# ylbF (Regulatory protein YlbF) in Bacillus subtilis [O34412]

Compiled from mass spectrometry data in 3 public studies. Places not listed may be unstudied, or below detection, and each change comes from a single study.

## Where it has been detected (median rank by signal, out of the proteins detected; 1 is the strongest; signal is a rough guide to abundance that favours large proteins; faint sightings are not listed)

* cultured cells — #940 of 1700 (2 studies, 870 to 1000)

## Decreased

* 3% ethanol (60 min) vs untreated, in rsbRA/rsbS stop-codon strain — Bacillus subtilis PY79 cells with stop codons in rsbRA and rsbS and deletion of other stressosome components — 2.5x (n=3)
* 20 h vs 8 h of biofilm growth — pellicle biofilm of Bacillus subtilis NCIB 3610 — 2.5x (n=3)
* 32 h vs 8 h of biofilm growth — pellicle biofilm of Bacillus subtilis NCIB 3610 — 2.8x (n=3)